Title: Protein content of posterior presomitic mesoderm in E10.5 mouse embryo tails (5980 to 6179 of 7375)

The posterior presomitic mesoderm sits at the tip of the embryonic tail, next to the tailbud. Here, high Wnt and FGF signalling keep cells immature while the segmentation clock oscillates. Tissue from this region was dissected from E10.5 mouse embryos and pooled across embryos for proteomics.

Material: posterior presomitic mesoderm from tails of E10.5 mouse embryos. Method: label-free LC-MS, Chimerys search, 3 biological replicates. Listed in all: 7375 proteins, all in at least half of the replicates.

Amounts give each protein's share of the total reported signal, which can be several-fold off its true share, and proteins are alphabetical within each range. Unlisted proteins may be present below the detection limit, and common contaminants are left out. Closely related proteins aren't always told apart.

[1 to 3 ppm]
1110065P20Rik (RIKEN cDNA 1110065P20 gene)
2310022A10Rik (RIKEN cDNA 2310022A10 gene)
A1E2B8 (Inducible heat shock protein 70)
Abhd11 (sn-1-specific diacylglycerol lipase ABHD11)
Abhd6 (Monoacylglycerol lipase ABHD6)
Akap1 (A-kinase anchor protein 1, mitochondrial)
Amz2 (Archaemetzincin-2)
Anapc10 (Anaphase-promoting complex subunit 10)
Anapc13 (Anaphase-promoting complex subunit 13)
Ankrd10 (Ankyrin repeat domain-containing protein 10)
App (Amyloid-beta precursor protein)
Arhgap32 (Rho GTPase-activating protein 32)
Arhgef10 (Putative uncharacterized protein)
Arsb (Arylsulfatase B)
Atn1 (Atrophin-1)
Atp8a1 (Phospholipid-transporting ATPase)
Aup1 (Ancient ubiquitous protein 1)
Banp (Protein BANP)
Bloc1s4 (Biogenesis of lysosome-related organelles complex 1 subunit 4)
Bmp7 (Bone morphogenetic protein 7)
Bnip2 (Putative uncharacterized protein)
Brpf3 (Bromodomain and PHD finger-containing protein 3)
Cacfd1 (Calcium channel flower homolog)
Cenpu (Myeloid leukemia factor 1 interacting protein)
Cep250 (Centrosome-associated protein CEP250)
Cep83 (Centrosomal protein of 83 kDa)
Chka (Choline kinase alpha)
Cic (Protein capicua homolog)
Clu (Clusterin)
Cluap1 (Clusterin-associated protein 1)
Cntrob (Centrobin)
Commd4 (COMM domain-containing protein 4)
Coq3 (Ubiquinone biosynthesis O-methyltransferase, mitochondrial)
Coq4 (Ubiquinone biosynthesis protein COQ4 homolog, mitochondrial)
Coq7 (5-demethoxyubiquinone hydroxylase, mitochondrial)
Ctnnal1 (Alpha-catulin)
Cxxc5 (CXXC-type zinc finger protein 5)
Daam1 (MKIAA0666 protein)
Dcaf11 (DDB1- and CUL4-associated factor 11)
Dcaf15 (DDB1- and CUL4-associated factor 15)
Dennd2b (DENN domain-containing protein 2B)
Dgcr6 (Protein DGCR6)
Dnmt3c (DNA (cytosine-5)-methyltransferase 3C)
Ece1 (Endothelin-converting enzyme 1)
Eef2k (Eukaryotic elongation factor 2 kinase)
Eng (Endoglin)
Enkd1 (Enkurin domain-containing protein 1)
Epc1 (Enhancer of polycomb homolog 1)
Erich1 (Glutamate-rich 1)
Fam111a (Putative uncharacterized protein)
Fam133b (Protein FAM133B)
Fam171a2 (Protein FAM171A2)
Fam32a (Protein FAM32A)
Fars2 (Phenylalanine--tRNA ligase, mitochondrial)
Fbxo5 (F-box only protein 5)
Fgfr2 (Fibroblast growth factor receptor)
Flywch1 (FLYWCH-type zinc finger-containing protein 1)
Foxc2 (Forkhead box protein C2)
Galnt4 (Polypeptide N-acetylgalactosaminyltransferase 4)
Gen1 (Flap endonuclease GEN homolog 1)
Get1 (Guided entry of tail-anchored proteins factor 1)
Gfpt2 (Glutamine--fructose-6-phosphate aminotransferase [isomerizing] 2)
Gmnn (Geminin)
Gpat4 (Glycerol-3-phosphate acyltransferase 4)
Grb7 (Growth factor receptor-bound protein 7)
Gtpbp10 (GTP-binding protein 10)
Gtpbp6 (Putative GTP-binding protein 6)
Guf1 (Translation factor Guf1, mitochondrial)
Hoxc11 (Homeobox protein Hox-C11)
Ift46 (Intraflagellar transport protein 46 homolog)
Ighm (Ig mu chain C region)
Ing3 (Inhibitor of growth protein 3)
Itgb3bp (Centromere protein R)
Itm2c (Integral membrane protein 2C)
Jade1 (Protein Jade-1)
Kdm5a (Lysine-specific demethylase 5A)
Kif21b (Kinesin-like protein KIF21B)
Kif3b (Kinesin-like protein)
Kmt2a (Histone-lysine N-methyltransferase 2A)
Lmcd1 (LIM and cysteine-rich domains 1)
Lpin2 (Phosphatidate phosphatase LPIN2)
Lzts1 (Leucine zipper, putative tumor suppressor 1)
Map4k3 (Mitogen-activated protein kinase kinase kinase kinase)
Mcc (MCG4620, isoform CRA_b)
Med11 (Mediator of RNA polymerase II transcription subunit 11)
Med30 (Mediator of RNA polymerase II transcription subunit 30)
Mfap2 (Microfibril-associated glycoprotein 1)
Mmab (Corrinoid adenosyltransferase MMAB)
Mnd1 (Meiotic nuclear division protein 1 homolog)
Mob3a (MOB kinase activator 3A)
Mt3 (Metallothionein-3)
Mtrr (Methionine synthase reductase)
Mttp (Microsomal triglyceride transfer protein large subunit)
Mvb12a (Multivesicular body subunit 12A)
Mylk (Myosin light chain kinase, smooth muscle)
Naga (Putative uncharacterized protein)
Ncf2 (Neutrophil cytosol factor 2)
Necap2 (Putative uncharacterized protein)
Neurl4 (Neuralized-like protein 4)
Nf2 (Merlin)
Nprl3 (GATOR1 complex protein NPRL3)
Nubpl (Iron-sulfur cluster transfer protein NUBPL)
Paat (ATPase PAAT)
Pagr1a (PAXIP1-associated glutamate-rich protein 1A)
Paip2b (Poly(A) binding protein interacting protein 2B)
Parvb (Parvin, beta)
Pax3 (Putative uncharacterized protein)
Pcbd2 (Pterin-4-alpha-carbinolamine dehydratase 2)
Pdrg1 (Putative uncharacterized protein)
Pex7 (Peroxisomal targeting signal 2 receptor)
Pgm2l1 (Glucose 1,6-bisphosphate synthase)
Phf12 (PHD finger protein 12, isoform CRA_a)
Phf21a (PHD finger protein 21A)
Pik3r1 (Phosphatidylinositol 3-kinase regulatory subunit alpha)
Pip4k2a (Phosphatidylinositol-4-phosphate 5-kinase, type II, alpha)
Pip4p1 (Type 1 phosphatidylinositol 4,5-bisphosphate 4-phosphatase)
Pir (Pirin)
Pknox2 (Homeobox protein PKNOX2)
Pkp2 (Plakophilin-2)
Plekhf1 (Pleckstrin homology domain-containing family F member 1)
Plxnd1 (Plexin-D1)
Pm20d1 (N-fatty-acyl-amino acid synthase/hydrolase PM20D1)
Pole4 (DNA polymerase epsilon subunit 4)
Pomt2 (Protein O-mannosyl-transferase 2)
Pon3 (Serum paraoxonase/lactonase 3)
Prmt6 (Protein arginine N-methyltransferase 6)
Prr14l (Proline-rich 14-like)
Pstk (L-seryl-tRNA(Sec) kinase)
Ptprs (Receptor-type tyrosine-protein phosphatase S)
Pttg1 (Securin)
Q8C168 (Acyl-coenzyme A oxidase)
Q8C306 (Ig-like domain-containing protein)
Q8WUR0 (Protein C19orf12 homolog)
Rab12 (Ras-related protein Rab-12)
Rab13 (Ras-related protein Rab-13)
Rab4b (Putative uncharacterized protein)
Rabgap1l (Rab GTPase-activating protein 1-like)
Rad54l (DNA repair and recombination protein RAD54-like)
Rad9a (Cell cycle checkpoint control protein RAD9A)
Ralgapa2 (Ral GTPase-activating protein subunit alpha-2)
Rap2b (Ras-related protein Rap-2b)
Rarg (Retinoic acid receptor gamma)
Rasal2 (RAS protein activator-like 2)
Rbck1 (RanBP-type and C3HC4-type zinc finger-containing protein 1)
Rgp1 (RAB6A-GEF complex partner protein 2)
Ric1 (RAB6A-GEF complex partner protein 1)
Ring1 (Ring finger protein 1)
Rmc1 (Putative uncharacterized protein)
Rtkn (Rhotekin)
Rtn4ip1 (Reticulon 4 interacting protein 1)
Rxra (Retinoic acid receptor RXR-alpha)
Sav1 (Protein salvador homolog 1)
Scarb2 (Lysosome membrane protein 2)
Sec22a (SEC22 vesicle trafficking protein homologe A (S. cerevisiae))
Septin4 (Septin-4)
Serinc3 (Putative uncharacterized protein)
Serinc5 (Serine incorporator 5)
Sfmbt1 (Scm-like with four MBT domains protein 1)
Ska2 (SKA complex subunit 2)
Slc5a3 (Sodium/myo-inositol cotransporter)
Snapin (SNARE-associated protein Snapin)
Spata13 (Spermatogenesis-associated protein 13)
Spns1 (Protein spinster homolog 1)
Spty2d1 (Protein SPT2 homolog)
Ss18l2 (SS18-like protein 2)
St3gal2 (CMP-N-acetylneuraminate-beta-galactosamide-alpha-2,3-sialyltransferase 2)
Sumf1 (Formylglycine-generating enzyme)
Tanc2 (Protein TANC2)
Tbc1d2b (TBC1 domain family member 2B)
Tent2 (Poly(A) RNA polymerase GLD2)
Terf1 (Telomeric repeat-binding factor 1)
Tgfb1 (Putative uncharacterized protein)
Tmem161a (Transmembrane protein 161A)
Tmem181b-ps (Predicted gene, 547127)
Tmem256 (Transmembrane protein 256)
Tmem63b (Mechanosensitive cation channel TMEM63B)
Tmsb15l (Thymosin beta 15b like)
Tmub1 (Transmembrane and ubiquitin-like domain-containing protein 1)
Tns1 (Tensin 1)
Tom1l2 (TOM1-like protein 2)
Tor1aip2 (Torsin-1A-interacting protein 2)
Tp63 (Tumor protein 63)
Trappc6a (Trafficking protein particle complex subunit 6A)
Tubgcp6 (Gamma-tubulin complex component 6)
Ube2f (NEDD8-conjugating enzyme UBE2F)
Uckl1 (Uridine-cytidine kinase-like 1)
Ulk1 (Putative uncharacterized protein)
Upf3a (MCG3697, isoform CRA_c)
Usp40 (Ubiquitin carboxyl-terminal hydrolase 40)
Usp46 (Ubiquitin carboxyl-terminal hydrolase 46)
Utp14b (U3 small nucleolar RNA-associated protein 14 homolog B)
Vps8 (Vacuolar protein sorting-associated protein 8 homolog)
Vrk2 (Serine/threonine-protein kinase VRK2)
Vtn (Vitronectin)
Wars2 (Tryptophan--tRNA ligase, mitochondrial)
Xpc (DNA repair protein complementing XP-C cells homolog)
Zbtb2 (Zinc finger and BTB domain containing 2)
Zbtb33 (Zinc finger and BTB domain containing 33)
Zcchc10 (Zinc finger CCHC domain-containing protein 10)
Zfyve21 (Zinc finger FYVE domain-containing protein 21)